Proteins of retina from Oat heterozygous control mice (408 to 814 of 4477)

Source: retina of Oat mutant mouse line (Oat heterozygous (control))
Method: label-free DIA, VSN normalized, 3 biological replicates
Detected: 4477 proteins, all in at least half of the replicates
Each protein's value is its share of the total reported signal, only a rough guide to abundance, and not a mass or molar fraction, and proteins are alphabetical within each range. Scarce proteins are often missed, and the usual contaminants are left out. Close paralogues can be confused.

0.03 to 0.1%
Acad9 (Complex I assembly factor ACAD9, mitochondrial) [Q8JZN5]; Acot7 (Cytosolic acyl coenzyme A thioester hydrolase) [Q91V12]; Acp1 (Low molecular weight phosphotyrosine protein phosphatase) [Q9D358]; Afg2a (ATPase family gene 2 protein homolog A) [Q3UMC0]; Akr1a1 (Aldo-keto reductase family 1 member A1) [Q9JII6]; Akr1b1 (Aldo-keto reductase family 1 member B1) [P45376]; Aldh2 (Aldehyde dehydrogenase, mitochondrial) [P47738]; Ap1b1 (AP-1 complex subunit beta-1) [O35643]; Ap2a1 (AP-2 complex subunit alpha-1) [P17426]; Api5 (Apoptosis inhibitor 5) [O35841].
Arpc4 (Actin-related protein 2/3 complex subunit 4) [P59999]; Atp2a2 (Sarcoplasmic/endoplasmic reticulum calcium ATPase 2) [O55143]; Atp2b2 (Plasma membrane calcium-transporting ATPase 2) [Q9R0K7]; Atp6v1d (V-type proton ATPase subunit D) [P57746]; Atp6v1f (V-type proton ATPase subunit F) [Q9D1K2]; Atp6v1g1 (V-type proton ATPase subunit G 1) [Q9CR51]; Auh (Methylglutaconyl-CoA hydratase, mitochondrial) [Q9JLZ3]; Cbr1 (Carbonyl reductase [NADPH] 1) [P48758]; Ccar2 (Cell cycle and apoptosis regulator protein 2) [Q8VDP4]; Cirbp (Cold-inducible RNA-binding protein) [P60824].
Cisd1 (CDGSH iron-sulfur domain-containing protein 1) [Q91WS0]; Clta (Clathrin light chain A) [O08585]; Cmas (N-acylneuraminate cytidylyltransferase) [Q99KK2]; Cntn1 (Contactin-1) [P12960]; Copa (Coatomer subunit alpha) [Q8CIE6]; Cotl1 (Coactosin-like protein) [Q9CQI6]; Cox7a2 (Cytochrome c oxidase subunit 7A2, mitochondrial) [P48771]; Csnk2a1 (Casein kinase II subunit alpha) [Q60737]; Ctbp2 (C-terminal-binding protein 2) [P56546]; Cyb5r3 (NADH-cytochrome b5 reductase 3) [Q9DCN2].
Ddb1 (DNA damage-binding protein 1) [Q3U1J4]; Ddx39b (Spliceosome RNA helicase Ddx39b) [Q9Z1N5]; Dlg2 (Disks large homolog 2) [Q91XM9]; Dmxl2 (DmX-like protein 2) [Q8BPN8]; Dync1li1 (Cytoplasmic dynein 1 light intermediate chain 1) [Q8R1Q8]; Eif2s1 (Eukaryotic translation initiation factor 2 subunit 1) [Q6ZWX6]; Epb41 (Protein 4.1) [P48193]; Etfa (Electron transfer flavoprotein subunit alpha, mitochondrial) [Q99LC5]; Farsb (Phenylalanine--tRNA ligase beta subunit) [Q9WUA2]; Fubp1 (Far upstream element-binding protein 1) [Q91WJ8].
Gapdh (Glyceraldehyde-3-phosphate dehydrogenase) [P16858]; Glod4 (Glyoxalase domain-containing protein 4) [Q9CPV4]; Gnas (Guanine nucleotide-binding protein G(s) subunit alpha isoforms XLas) [Q6R0H7]; Gnb3 (Guanine nucleotide-binding protein G(I)/G(S)/G(T) subunit beta-3) [Q61011]; Gngt1 (Guanine nucleotide-binding protein G(T) subunit gamma-T1) [Q61012]; Gphn (Gephyrin) [Q8BUV3]; Grhpr (Glyoxylate reductase/hydroxypyruvate reductase) [Q91Z53]; H1-1 (Histone H1.1) [P43275]; Hnrnpa0 (Heterogeneous nuclear ribonucleoprotein A0) [Q9CX86]; Idh3b (Isocitrate dehydrogenase) [Q91VA7].
Kiaa0513 (Uncharacterized protein KIAA0513) [Q8R0A7]; Kpnb1 (Importin subunit beta-1) [P70168]; Luc7l2 (Putative RNA-binding protein Luc7-like 2) [Q7TNC4]; Mapt (Microtubule-associated protein tau) [P10637]; Marcks (Myristoylated alanine-rich C-kinase substrate) [P26645]; Me2 (NAD-dependent malic enzyme, mitochondrial) [Q99KE1]; Mif (Macrophage migration inhibitory factor) [P34884]; Myef2 (Myelin expression factor 2) [Q8C854]; Myh10 (Myosin-10) [Q61879]; Myo5a (Unconventional myosin-Va) [Q99104].
Myo6 (Unconventional myosin-VI) [Q64331]; Naca (Nascent polypeptide-associated complex subunit alpha, muscle-specific form) [P70670]; Napa (Alpha-soluble NSF attachment protein) [Q9DB05]; Nars1 (Asparagine--tRNA ligase, cytoplasmic) [Q8BP47]; Ndufa9 (NADH dehydrogenase [ubiquinone] 1 alpha subcomplex subunit 9, mitochondrial) [Q9DC69]; Ndufb10 (NADH dehydrogenase [ubiquinone] 1 beta subcomplex subunit 10) [Q9DCS9]; Ndufv2 (NADH dehydrogenase [ubiquinone] flavoprotein 2, mitochondrial) [Q9D6J6]; Nherf1 (Na(+)/H(+) exchange regulatory cofactor NHE-RF1) [P70441]; Ogdh (2-oxoglutarate dehydrogenase complex component E1) [Q60597]; Ogdhl (oxoglutarate dehydrogenase (succinyl-transferring)) [E9Q7L0].
Palm (Paralemmin-1) [Q9Z0P4]; Pcbp3 (Poly(rC)-binding protein 3) [P57722]; Pdxk (Pyridoxal kinase) [Q8K183]; Pfas (Phosphoribosylformylglycinamidine synthase) [Q5SUR0]; Pfkm (ATP-dependent 6-phosphofructokinase, muscle type) [P47857]; Pgm2l1 (Glucose 1,6-bisphosphate synthase) [Q8CAA7]; Pgrmc1 (Membrane-associated progesterone receptor component 1) [O55022]; Pitpnm1 (Membrane-associated phosphatidylinositol transfer protein 1) [O35954]; Ppa2 (Inorganic pyrophosphatase 2, mitochondrial) [Q91VM9]; Prdx3 (Thioredoxin-dependent peroxide reductase, mitochondrial) [P20108].
Prpf8 (Pre-mRNA-processing-splicing factor 8) [Q99PV0]; Psma2 (Proteasome subunit alpha type-2) [P49722]; Psmb1 (Proteasome subunit beta type-1) [O09061]; Psmb5 (Proteasome subunit beta type-5) [O55234]; Pura (Transcriptional activator protein Pur-alpha) [P42669]; Rbm14 (RNA-binding protein 14) [Q8C2Q3]; Rbm39 (RNA-binding protein 39) [Q8VH51]; Rbmx (RNA-binding motif protein, X chromosome) [Q9WV02]; Rdh14 (Retinol dehydrogenase 14) [Q9ERI6]; Rida (2-iminobutanoate/2-iminopropanoate deaminase) [P52760].
Rpl14 (Large ribosomal subunit protein eL14) [Q9CR57]; Rpl27 (Large ribosomal subunit protein eL27) [P61358]; Rpl4 (Large ribosomal subunit protein uL4) [Q9D8E6]; Rpl7a (Large ribosomal subunit protein eL8) [P12970]; Rplp0 (Large ribosomal subunit protein uL10) [P14869]; Rplp2 (Large ribosomal subunit protein P2) [P99027]; Rps2 (Small ribosomal subunit protein uS5) [P25444]; Rps4x (Small ribosomal subunit protein eS4) [P62702]; Rtn3 (Reticulon-3) [Q9ES97]; Ruvbl2 (RuvB-like 2) [Q9WTM5].
Sarnp (SAP domain-containing ribonucleoprotein) [Q9D1J3]; Scrn1 (Secernin-1) [Q9CZC8]; Selenbp1 (Methanethiol oxidase) [P17563]; Skp1 (S-phase kinase-associated protein 1) [Q9WTX5]; Slc25a24 (Mitochondrial adenyl nucleotide antiporter SLC25A24) [Q8BMD8]; Slc6a6 (Sodium- and chloride-dependent taurine transporter) [O35316]; Smchd1 (Structural maintenance of chromosomes flexible hinge domain-containing protein 1) [Q6P5D8]; Spr (Sepiapterin reductase) [Q64105]; Srsf2 (Serine/arginine-rich splicing factor 2) [Q62093]; Sumo2 (Small ubiquitin-related modifier 2) [P61957].
Sv2a (Synaptic vesicle glycoprotein 2A) [Q9JIS5]; Syn1 (Synapsin-1) [O88935]; Tardbp (TAR DNA-binding protein 43) [Q921F2]; Tcerg1 (Transcription elongation regulator 1) [Q8CGF7]; Tubb3 (Tubulin beta-3 chain) [Q9ERD7]; Tulp1 (Tubby-related protein 1) [Q9Z273]; Unc119 (Protein unc-119 homolog A) [Q9Z2R6]; Vat1l (Synaptic vesicle membrane protein VAT-1 homolog-like) [Q80TB8].

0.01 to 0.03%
Aak1 (AP2-associated protein kinase 1) [Q3UHJ0]; Aars1 (Alanine--tRNA ligase, cytoplasmic) [Q8BGQ7]; Abhd14b (Putative protein-lysine deacylase ABHD14B) [Q8VCR7]; Acaa2 (3-ketoacyl-CoA thiolase, mitochondrial) [Q8BWT1]; Acadl (Long-chain specific acyl-CoA dehydrogenase, mitochondrial) [P51174]; Acsl1 (Long-chain-fatty-acid--CoA ligase 1) [P41216]; Actr2 (Actin-related protein 2) [P61161]; Actr3 (Actin-related protein 3) [Q99JY9]; Acyp1 (Acylphosphatase-1) [P56376]; Add3 (Gamma-adducin) [Q9QYB5]; Adh5 (Alcohol dehydrogenase class-3) [P28474].
Adss1 (Adenylosuccinate synthetase isozyme 1) [P28650]; Aifm1 (Apoptosis-inducing factor 1, mitochondrial) [Q9Z0X1]; Aipl1 (Aryl-hydrocarbon-interacting protein-like 1) [Q924K1]; Aldh1l1 (Cytosolic 10-formyltetrahydrofolate dehydrogenase) [Q8R0Y6]; Aldh5a1 (Succinate-semialdehyde dehydrogenase, mitochondrial) [Q8BWF0]; Aldh6a1 (Methylmalonate-semialdehyde/malonate-semialdehyde dehydrogenase [acylating], mitochondrial) [Q9EQ20]; Aldh7a1 (Alpha-aminoadipic semialdehyde dehydrogenase) [Q9DBF1]; Aldh9a1 (4-trimethylaminobutyraldehyde dehydrogenase) [Q9JLJ2]; Anxa6 (Annexin A6) [P14824]; Ap3b2 (AP-3 complex subunit beta-2) [Q9JME5]; Apeh (Acylamino-acid-releasing enzyme) [Q8R146].
Apoo (MICOS complex subunit Mic26) [Q9DCZ4]; Arhgap1 (Rho GTPase-activating protein 1) [Q5FWK3]; Arpc5l (Actin-related protein 2/3 complex subunit 5-like protein) [Q9D898]; Asl (Argininosuccinate lyase) [Q91YI0]; Asrgl1 (Isoaspartyl peptidase/L-asparaginase) [Q8C0M9]; Ass1 (Argininosuccinate synthase) [P16460]; Atic (Bifunctional purine biosynthesis protein ATIC) [Q9CWJ9]; Atp1a2 (Sodium/potassium-transporting ATPase subunit alpha-2) [Q6PIE5]; Bbs1 (BBSome complex member BBS1) [Q3V3N7]; Bcat1 (Branched-chain-amino-acid aminotransferase, cytosolic) [P24288]; Bdh1 (D-beta-hydroxybutyrate dehydrogenase, mitochondrial) [Q80XN0].
Blvra (Biliverdin reductase A) [Q9CY64]; Bub3 (Mitotic checkpoint protein BUB3) [Q9WVA3]; Ca14 (Carbonic anhydrase 14) [Q9WVT6]; Calb1 (Calbindin) [P12658]; Calu (Calumenin) [O35887]; Camk2d (Calcium/calmodulin-dependent protein kinase type II subunit delta) [Q6PHZ2]; Camkv (CaM kinase-like vesicle-associated protein) [Q3UHL1]; Capza2 (F-actin-capping protein subunit alpha-2) [P47754]; Capzb (F-actin-capping protein subunit beta) [P47757]; Cbx3 (Chromobox protein homolog 3) [P23198]; Cdh13 (Cadherin-13) [Q9WTR5].
Cfl1 (Cofilin-1) [P18760]; Chchd3 (MICOS complex subunit Mic19) [Q9CRB9]; Ckap4 (Cytoskeleton-associated protein 4) [Q8BMK4]; Cmpk1 (UMP-CMP kinase) [Q9DBP5]; Cnrip1 (CB1 cannabinoid receptor-interacting protein 1) [Q5M8N0]; Copb2 (Coatomer subunit beta') [O55029]; Cops4 (COP9 signalosome complex subunit 4) [O88544]; Cplx3 (Complexin-3) [Q8R1B5]; Cpt2 (Carnitine O-palmitoyltransferase 2, mitochondrial) [P52825]; Crx (Cone-rod homeobox protein) [O54751]; Ctnnb1 (Catenin beta-1) [Q02248].
Ctsd (Cathepsin D) [P18242]; Cul3 (Cullin-3) [Q9JLV5]; Cul5 (Cullin-5) [Q9D5V5]; Cyb5b (Cytochrome b5 type B) [Q9CQX2]; Cyc1 (Cytochrome c1, heme protein, mitochondrial) [Q9D0M3]; Dbi (Acyl-CoA-binding protein) [P31786]; Dcps (m7GpppX diphosphatase) [Q9DAR7]; Ddost (Dolichyl-diphosphooligosaccharide--protein glycosyltransferase 48 kDa subunit) [O54734]; Dlst (Dihydrolipoyllysine-residue succinyltransferase component of 2-oxoglutarate dehydrogenase complex, mitochondrial) [Q9D2G2]; Dnm1l (Dynamin-1-like protein) [Q8K1M6]; Dnm2 (Dynamin-2) [P39054].
Dpysl5 (Dihydropyrimidinase-related protein 5) [Q9EQF6]; Dynll2 (Dynein light chain 2, cytoplasmic) [Q9D0M5]; Echs1 (Enoyl-CoA hydratase, mitochondrial) [Q8BH95]; Eci1 (Enoyl-CoA delta isomerase 1, mitochondrial) [P42125]; Eef1a2 (Elongation factor 1-alpha 2) [P62631]; Eef1b (Elongation factor 1-beta) [O70251]; Eef1d (Elongation factor 1-delta) [P57776]; Eftud2 (116 kDa U5 small nuclear ribonucleoprotein component) [O08810]; Eif1 (Eukaryotic translation initiation factor 1) [P48024]; Eif3a (Eukaryotic translation initiation factor 3 subunit A) [P23116]; Eif4a1 (Eukaryotic initiation factor 4A-I) [P60843].
Eif4a2 (Eukaryotic initiation factor 4A-II) [P10630]; Eif4a3 (Eukaryotic initiation factor 4A-III) [Q91VC3]; Eif4h (Eukaryotic translation initiation factor 4H) [Q9WUK2]; Enoph1 (Enolase-phosphatase E1) [Q8BGB7]; Ephx2 (Bifunctional epoxide hydrolase 2) [P34914]; Eprs1 (Bifunctional glutamate/proline--tRNA ligase) [Q8CGC7]; Esd (S-formylglutathione hydrolase) [Q9R0P3]; Ezr (Ezrin) [P26040]; Fam98b (Protein FAM98B) [Q80VD1]; Fbl (rRNA 2'-O-methyltransferase fibrillarin) [P35550]; Fkbp2 (Peptidyl-prolyl cis-trans isomerase FKBP2) [P45878].
Fkbp3 (Peptidyl-prolyl cis-trans isomerase FKBP3) [Q62446]; Flna (Filamin-A) [Q8BTM8]; Gars1 (Glycine--tRNA ligase) [Q9CZD3]; Gbe1 (1,4-alpha-glucan-branching enzyme) [Q9D6Y9]; Get3 (ATPase GET3) [O54984]; Gmps (GMP synthase [glutamine-hydrolyzing]) [Q3THK7]; Gnaq (Guanine nucleotide-binding protein G(q) subunit alpha) [P21279]; Gnat2 (Guanine nucleotide-binding protein G(t) subunit alpha-2) [P50149]; Gnaz (Guanine nucleotide-binding protein G(z) subunit alpha) [O70443]; Gnb5 (Guanine nucleotide-binding protein subunit beta-5) [P62881]; Gpr37 (Prosaposin receptor GPR37) [Q9QY42].
Gtf2i (General transcription factor II-I) [Q9ESZ8]; Guca1a (Guanylyl cyclase-activating protein 1) [P43081]; H1-0 (Histone H1.0) [P10922]; H2ax (Histone H2AX) [P27661]; H2bc26 (Histone H2B type 3-B) [Q8CGP0]; Hadha (Trifunctional enzyme subunit alpha, mitochondrial) [Q8BMS1]; Hadhb (Trifunctional enzyme subunit beta, mitochondrial) [Q99JY0]; Hcfc1 (Host cell factor 1) [Q61191]; Hdgfl3 (Hepatoma-derived growth factor-related protein 3) [Q9JMG7]; Hdhd2 (Haloacid dehalogenase-like hydrolase domain-containing protein 2) [Q3UGR5]; Hdlbp (Vigilin) [Q8VDJ3].
Hmga1 (High mobility group protein HMG-I/HMG-Y) [P17095]; Hmgb3 (High mobility group protein B3) [O54879]; Hnrnpc (Heterogeneous nuclear ribonucleoproteins C1/C2) [Q9Z204]; Hnrnpdl (Heterogeneous nuclear ribonucleoprotein D-like) [Q9Z130]; Hnrnpl (Heterogeneous nuclear ribonucleoprotein L) [Q8R081]; Hp1bp3 (Heterochromatin protein 1-binding protein 3) [Q3TEA8]; Idh2 (Isocitrate dehydrogenase [NADP], mitochondrial) [P54071]; Igsf8 (Immunoglobulin superfamily member 8) [Q8R366]; Impdh2 (Inosine-5'-monophosphate dehydrogenase 2) [P24547]; Ipo7 (Importin-7) [Q9EPL8]; Kcnb1 (Potassium voltage-gated channel subfamily B member 1) [Q03717].
Lancl2 (LanC-like protein 2) [Q9JJK2]; Lasp1 (LIM and SH3 domain protein 1) [Q61792]; Lima1 (LIM domain and actin-binding protein 1) [Q9ERG0]; Lmna (Prelamin-A/C) [P48678]; Lrpprc (Leucine-rich PPR motif-containing protein, mitochondrial) [Q6PB66]; Lrrc59 (Leucine-rich repeat-containing protein 59) [Q922Q8]; Macf1 (Microtubule-actin cross-linking factor 1, isoforms 1/2/3/4) [Q9QXZ0]; Map1a (Microtubule-associated protein 1A) [Q9QYR6]; Mapk1 (Mitogen-activated protein kinase 1) [P63085]; Mapre3 (Microtubule-associated protein RP/EB family member 3) [Q6PER3]; Mpc2 (Mitochondrial pyruvate carrier 2) [Q9D023].
Mpp4 (MAGUK p55 subfamily member 4) [Q6P7F1]; Msi2 (RNA-binding protein Musashi homolog 2) [Q920Q6]; Mtch2 (Mitochondrial carrier homolog 2) [Q791V5]; Mtdh (Protein LYRIC) [Q80WJ7]; Mthfd1 (C-1-tetrahydrofolate synthase, cytoplasmic) [Q922D8]; Mxra7 (Matrix-remodeling-associated protein 7) [Q9CZH7]; Myh14 (Myosin-14) [Q6URW6]; Myh9 (Myosin-9) [Q8VDD5]; Myl12b (Myosin regulatory light chain 12B) [Q3THE2]; Myl6 (Myosin light polypeptide 6) [Q60605]; Nadk2 (NAD kinase 2, mitochondrial) [Q8C5H8].
Nap1l1 (Nucleosome assembly protein 1-like 1) [P28656]; Napg (Gamma-soluble NSF attachment protein) [Q9CWZ7]; Naxe (NAD(P)H-hydrate epimerase) [Q8K4Z3]; Nceh1 (Neutral cholesterol ester hydrolase 1) [Q8BLF1]; Ndrg3 (Protein NDRG3) [Q9QYF9]; Ndufa2 (NADH dehydrogenase [ubiquinone] 1 alpha subcomplex subunit 2) [Q9CQ75]; Ndufb3 (NADH dehydrogenase [ubiquinone] 1 beta subcomplex subunit 3) [Q9CQZ6]; Ndufb4 (NADH dehydrogenase [ubiquinone] 1 beta subcomplex subunit 4) [Q9CQC7]; Ndufb5 (NADH dehydrogenase [ubiquinone] 1 beta subcomplex subunit 5, mitochondrial) [Q9CQH3]; Ndufb6 (NADH dehydrogenase [ubiquinone] 1 beta subcomplex subunit 6) [Q3UIU2]; Ndufs7 (NADH dehydrogenase [ubiquinone] iron-sulfur protein 7, mitochondrial) [Q9DC70].
Necap1 (Adaptin ear-binding coat-associated protein 1) [Q9CR95]; Nedd4 (E3 ubiquitin-protein ligase NEDD4) [P46935]; Nfasc (Neurofascin) [Q810U3]; Nomo1 (BOS complex subunit NOMO1) [Q6GQT9]; Npm1 (Nucleophosmin) [Q61937]; Nptn (Neuroplastin) [P97300]; Nudc (Nuclear migration protein nudC) [O35685]; Nudt21 (Cleavage and polyadenylation specificity factor subunit 5) [Q9CQF3]; Oat (Ornithine aminotransferase, mitochondrial) [P29758]; Opa1 (Dynamin-like GTPase OPA1, mitochondrial) [P58281]; Oxr1 (Oxidation resistance protein 1) [Q4KMM3].
Pa2g4 (Proliferation-associated protein 2G4) [P50580]; Pacsin2 (Protein kinase C and casein kinase substrate in neurons protein 2) [Q9WVE8]; Pafah1b1 (Platelet-activating factor acetylhydrolase IB subunit beta) [P63005]; Pafah1b2 (Platelet-activating factor acetylhydrolase IB subunit alpha2) [Q61206]; Pafah1b3 (Platelet-activating factor acetylhydrolase IB subunit alpha1) [Q61205]; Pc (Pyruvate carboxylase, mitochondrial) [Q05920]; Pcbp1 (Poly(rC)-binding protein 1) [P60335]; Pcbp2 (Poly(rC)-binding protein 2) [Q61990]; Pde6d (Retinal rod rhodopsin-sensitive cGMP 3',5'-cyclic phosphodiesterase subunit delta) [O55057]; Pdia4 (Protein disulfide-isomerase A4) [P08003]; Pgls (6-phosphogluconolactonase) [Q9CQ60].
Ppid (Peptidyl-prolyl cis-trans isomerase D) [Q9CR16]; Ppm1a (Protein phosphatase 1A) [P49443]; Ppme1 (Protein phosphatase methylesterase 1) [Q8BVQ5]; Ppp3ca (Protein phosphatase 3 catalytic subunit alpha) [P63328]; Prdx4 (Peroxiredoxin-4) [O08807]; Prep (Prolyl endopeptidase) [Q9QUR6]; Prkar2a (cAMP-dependent protein kinase type II-alpha regulatory subunit) [P12367]; Prxl2a (Peroxiredoxin-like 2A) [Q9CYH2]; Psat1 (Phosphoserine aminotransferase) [Q99K85]; Psma3 (Proteasome subunit alpha type-3) [O70435]; Psma4 (Proteasome subunit alpha type-4) [Q9R1P0].
Psma6 (Proteasome subunit alpha type-6) [Q9QUM9]; Psmb2 (Proteasome subunit beta type-2) [Q9R1P3]; Psmb3 (Proteasome subunit beta type-3) [Q9R1P1]; Psmb6 (Proteasome subunit beta type-6) [Q60692]; Psmc1 (26S proteasome regulatory subunit 4) [P62192]; Psmc2 (26S proteasome regulatory subunit 7) [P46471]; Psmc3 (26S proteasome regulatory subunit 6A) [O88685]; Psmc5 (26S proteasome regulatory subunit 8) [P62196]; Psmd1 (26S proteasome non-ATPase regulatory subunit 1) [Q3TXS7]; Psmd2 (26S proteasome non-ATPase regulatory subunit 2) [Q8VDM4]; Psmd3 (26S proteasome non-ATPase regulatory subunit 3) [P14685].
Psmd5 (26S proteasome non-ATPase regulatory subunit 5) [Q8BJY1]; Pspc1 (Paraspeckle component 1) [Q8R326]; Ptpa (Serine/threonine-protein phosphatase 2A activator) [P58389]; Purb (Transcriptional regulator protein Pur-beta) [O35295]; Qdpr (Dihydropteridine reductase) [Q8BVI4]; Rab10 (Ras-related protein Rab-10) [P61027]; Rab18 (Ras-related protein Rab-18) [P35293]; Rab1a (Ras-related protein Rab-1A) [P62821]; Rab2a (Ras-related protein Rab-2A) [P53994]; Rab3d (Ras-related protein Rab-3D) [P35276]; Rap1gds1 (Rap1 GTPase-GDP dissociation stimulator 1) [E9Q912].
Rbp1 (Retinol-binding protein 1) [Q00915]; Rcn2 (Reticulocalbin-2) [Q8BP92]; Rdh13 (Retinol dehydrogenase 13) [Q8CEE7]; Rgs9bp (Regulator of G-protein signaling 9-binding protein) [Q148R9]; Rhot2 (Mitochondrial Rho GTPase 2) [Q8JZN7]; Rnh1 (Ribonuclease inhibitor) [Q91VI7]; Rpl12 (Large ribosomal subunit protein uL11) [P35979]; Rpl15 (Large ribosomal subunit protein eL15) [Q9CZM2]; Rpl17 (Large ribosomal subunit protein uL22) [Q9CPR4]; Rpl22 (Large ribosomal subunit protein eL22) [P67984]; Rpl23a (Large ribosomal subunit protein uL23) [P62751].
Rpl24 (Large ribosomal subunit protein eL24) [Q8BP67]; Rpn2 (Dolichyl-diphosphooligosaccharide--protein glycosyltransferase subunit 2) [Q9DBG6]; Rprd1b (Regulation of nuclear pre-mRNA domain-containing protein 1B) [Q9CSU0]; Rps10 (Small ribosomal subunit protein eS10) [P63325]; Rps15a (Small ribosomal subunit protein uS8) [P62245]; Rps7 (Small ribosomal subunit protein eS7) [P62082]; Rrn3 (RNA polymerase I-specific transcription initiation factor RRN3) [B2RS91]; Rtn1 (Reticulon-1) [Q8K0T0]; RTRAF (RNA transcription, translation and transport factor protein) [Q9CQE8]; Rufy3 (Protein RUFY3) [Q9D394]; Ruvbl1 (RuvB-like 1) [P60122].
Samm50 (Sorting and assembly machinery component 50 homolog) [Q8BGH2]; Sarm1 (NAD(+) hydrolase SARM1) [Q6PDS3]; Sars1 (Serine--tRNA ligase, cytoplasmic) [P26638]; Scamp5 (Secretory carrier-associated membrane protein 5) [Q9JKD3]; Sdhb (Succinate dehydrogenase [ubiquinone] iron-sulfur subunit, mitochondrial) [Q9CQA3]; Sec22b (Vesicle-trafficking protein SEC22b) [O08547]; Septin4 (Septin-4) [P28661]; Septin5 (Septin-5) [Q9Z2Q6]; Septin8 (Septin-8) [Q8CHH9]; Sfxn1 (Sideroflexin-1) [Q99JR1]; Slc25a13 (Electrogenic aspartate/glutamate antiporter SLC25A13, mitochondrial) [Q9QXX4].
Slc32a1 (Vesicular inhibitory amino acid transporter) [O35633]; Slc6a1 (Sodium- and chloride-dependent GABA transporter 1) [P31648]; Slc6a9 (Sodium- and chloride-dependent glycine transporter 1) [P28571]; Smc3 (Structural maintenance of chromosomes protein 3) [Q9CW03]; Smim40 (Small integral membrane protein 40) [A0A2I3BQC3]; Snd1 (Staphylococcal nuclease domain-containing protein 1) [Q78PY7]; Snrnp200 (U5 small nuclear ribonucleoprotein 200 kDa helicase) [Q6P4T2]; Snrnp70 (U1 small nuclear ribonucleoprotein 70 kDa) [Q62376]; Snrpb (Small nuclear ribonucleoprotein-associated protein B) [P27048]; Snrpd1 (Small nuclear ribonucleoprotein Sm D1) [P62315]; Snrpd3 (Small nuclear ribonucleoprotein Sm D3) [P62320].
Sptb (Spectrin beta chain, erythrocytic) [P15508]; Sptbn2 (Spectrin beta chain) [Q68FG2]; Srrm2 (Serine/arginine repetitive matrix protein 2) [Q8BTI8]; Srsf5 (Serine/arginine-rich splicing factor 5) [O35326]; Ssb (Lupus La protein homolog) [P32067]; Syncrip (Heterogeneous nuclear ribonucleoprotein Q) [Q7TMK9]; Syngr3 (Synaptogyrin-3) [Q8R191]; Synpr (Synaptoporin) [Q8BGN8]; Syt5 (Synaptotagmin-5) [Q9R0N5]; Tapt1 (Transmembrane anterior posterior transformation protein 1) [Q4VBD2]; Tars1 (Threonine--tRNA ligase 1, cytoplasmic) [Q9D0R2].
Tcea1 (Transcription elongation factor A protein 1) [P10711]; Tf (Serotransferrin) [Q921I1]; Thop1 (Thimet oligopeptidase) [Q8C1A5]; Thy1 (Thy-1 membrane glycoprotein) [P01831]; Tln2 (Talin-2) [Q71LX4]; Tmx1 (Thioredoxin-related transmembrane protein 1) [Q8VBT0]; Tnr (Tenascin-R) [Q8BYI9]; Tomm70 (Mitochondrial import receptor subunit TOM70) [Q9CZW5]; Tppp (Tubulin polymerization-promoting protein) [Q7TQD2]; Tpr (Nucleoprotein TPR) [F6ZDS4]; U2af2 (Splicing factor U2AF 65 kDa subunit) [P26369].
Ube2k (Ubiquitin-conjugating enzyme E2 K) [P61087]; Ube2v1 (Ubiquitin-conjugating enzyme E2 variant 1) [Q9CZY3]; Uchl1 (Ubiquitin carboxyl-terminal hydrolase isozyme L1) [Q9R0P9]; Uqcr10 (Cytochrome b-c1 complex subunit 9) [Q8R1I1]; Uqcrb (Cytochrome b-c1 complex subunit 7) [Q9D855]; Uso1 (General vesicular transport factor p115) [Q9Z1Z0]; Vars1 (Valine--tRNA ligase) [Q9Z1Q9]; Vcl (Vinculin) [Q64727]; Vps26b (Vacuolar protein sorting-associated protein 26B) [Q8C0E2]; Wars1 (Tryptophan--tRNA ligase, cytoplasmic) [P32921]; Xpo1 (Exportin-1) [Q6P5F9].
Yars1 (Tyrosine--tRNA ligase, cytoplasmic) [Q91WQ3]; Ybx3 (Y-box-binding protein 3) [Q9JKB3]; Znf385a (Zinc finger protein 385A) [Q8VD12].